Title: Caenorhabditis elegans prmt-6 (PRotein arginine MethylTransferase) [O61833]

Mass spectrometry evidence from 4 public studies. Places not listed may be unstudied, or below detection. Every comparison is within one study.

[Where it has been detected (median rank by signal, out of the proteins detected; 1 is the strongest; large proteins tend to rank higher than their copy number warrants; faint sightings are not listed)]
- dauer larva [#2000 of 3100 (1 study)]
- whole organism [#3100 of 4900 (2 studies, 2700 to 3500)]

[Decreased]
- whole L1 larvae of Caenorhabditis elegans (wild type N2) | UV-B (60 mJ/cm2, 6 h) vs mock treatment | 1.5x (n=5)